erl-1, Erlin, Caenorhabditis elegans

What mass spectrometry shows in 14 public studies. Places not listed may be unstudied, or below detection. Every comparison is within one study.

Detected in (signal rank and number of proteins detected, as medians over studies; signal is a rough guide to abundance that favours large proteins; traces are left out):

- adult worm  #730 of 1900 (1 study)
- young adult  #2300 of 5400 (1 study)
- whole organism  #2100 of 4500 (4 studies, 1600 to 2600)
- whole body  #3000 of 5200 (5 studies, 2100 to 3100)
- whole animal  #3400 of 5500 (2 studies, 3200 to 3700)
- L4 larva  #4000 of 6000 (1 study)

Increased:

- adult day 10 vs adult day 5 — single whole adult Caenorhabditis elegans worms — 1.6x (n=10)
- day 6 vs day 0, wild type — insoluble protein aggregates from Caenorhabditis elegans — 1.5x (n=3)
- day 5 vs day 1 of adulthood, wild type — whole adult C. elegans worms — 1.8x (n=4)
- day 15 vs day 1 of adulthood, wild type — whole adult C. elegans worms — 2.7x (n=4)

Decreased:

- daf-2(e1370) vs wild type, both at day 15 of adulthood — whole adult C. elegans worms — 1.9x (n=4)